# rplp-0 Large ribosomal subunit protein uL10, Caenorhabditis elegans [Q93572]

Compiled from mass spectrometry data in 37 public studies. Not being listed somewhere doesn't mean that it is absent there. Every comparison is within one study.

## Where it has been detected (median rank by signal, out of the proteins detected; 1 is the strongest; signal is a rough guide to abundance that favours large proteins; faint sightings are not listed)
adult worm: rank 4 of 2100 (1 study)
gravid adult: rank 8 of 3400 (1 study)
gonad: rank 16 of 2500 (1 study)
intestine: rank 16 of 2100 (1 study)
L4 larva: rank 24 of 3800 (2 studies, 19 to 30)
embryo: rank 20 of 1900 (1 study)
larva: rank 28 of 3300 (1 study)
whole organism: rank 33 of 3800 (7 studies, 13 to 340)
whole body: rank 33 of 3300 (10 studies, middle half 24 to 76)
germline: rank 20 of 720 (1 study)
young adult: rank 41 of 3000 (4 studies, 27 to 85)
whole body (Caenorhabditis elegans with Salmonella enterica): rank 20 of 320 (1 study)
whole worm: rank 50 of 1400 (1 study)
whole animal: rank 93 of 4300 (5 studies, 56 to 290)
dauer larva: rank 90 of 3100 (1 study)

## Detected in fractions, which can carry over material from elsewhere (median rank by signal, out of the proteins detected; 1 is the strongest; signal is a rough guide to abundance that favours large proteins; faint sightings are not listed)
whole animal, polysomes: rank 1 of 2900 (1 study)
L4 larva, mitochondria: rank 7 of 5900 (1 study)
whole animal, insoluble fraction: rank 32 of 3900 (1 study)
larva, soluble fraction: rank 27 of 790 (1 study)
whole-animal lysate, insoluble fraction: rank 73 of 2700 (1 study)
whole-animal lysate, soluble fraction: rank 97 of 4000 (1 study)

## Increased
L3 larvae (exiting dauer) vs dauer larvae, in whole daf-2(e1370) mutant Caenorhabditis elegans larvae: 2.2x (n=3)

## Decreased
adult day 10 vs adult day 1, in single whole adult Caenorhabditis elegans worms: 2.8x (n=10)
adult day 5 vs adult day 1, in single whole adult Caenorhabditis elegans worms: 2.5x (n=11)
day 15 vs day 1 of adulthood, wild type, in whole adult C. elegans worms: 2.3x (n=4)
rpn-6 RNAi vs empty vector RNAi, in whole day 5 adult Caenorhabditis elegans worms: quantified only in Vector RNAi (n=3)

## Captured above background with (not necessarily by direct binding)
MSTR-1::TurboID pull-down vs wild-type N2 (no TurboID), in streptavidin pull-downs from L4-stage Caenorhabditis elegans worms grown on OP50 with biotin at 25 C: 4.5x (n=3)

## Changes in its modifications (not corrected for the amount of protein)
K101 ubiquitination (diGly remnant on lysine) (Q93572): rpn-6 RNAi vs empty-vector RNAi, in whole day-5 adult Caenorhabditis elegans worms: 1.7x lower (n=3)